**Arabidopsis thaliana HMG-Y-related protein A (HMGA)**

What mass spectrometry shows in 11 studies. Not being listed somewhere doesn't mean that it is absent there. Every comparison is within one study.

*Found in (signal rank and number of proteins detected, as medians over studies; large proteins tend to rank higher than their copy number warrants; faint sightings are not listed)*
embryo  no. 570 of 1900 (1 study)
cultured cells  no. 2100 of 4700 (2 studies, 920 to 3300)
whole plant  no. 4000 of 10000 (1 study)
seedling  no. 4100 of 6800 (1 study)
root  no. 4600 of 7600 (3 studies, 3500 to 4900)

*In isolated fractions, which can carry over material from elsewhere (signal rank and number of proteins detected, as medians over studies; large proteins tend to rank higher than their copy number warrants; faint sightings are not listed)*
inflorescence, nuclei-enriched extract  no. 390 of 3200 (1 study)

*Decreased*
Cvi-0 vs Col-0, imbibed seeds, monosomal fraction, in seeds of Arabidopsis thaliana accession Cvi-0 vs seeds of Arabidopsis thaliana accession Col-0: 2.8× (n=3)

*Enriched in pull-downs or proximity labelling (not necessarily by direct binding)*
ACINUS-VENUS-TurboID pull-down vs YFP-TurboID control pull-down, in anti-GFP pull-downs from nucleus-enriched extracts of 10-day-old Arabidopsis thaliana seedlings: quantified only in ACINUS bait (n=3)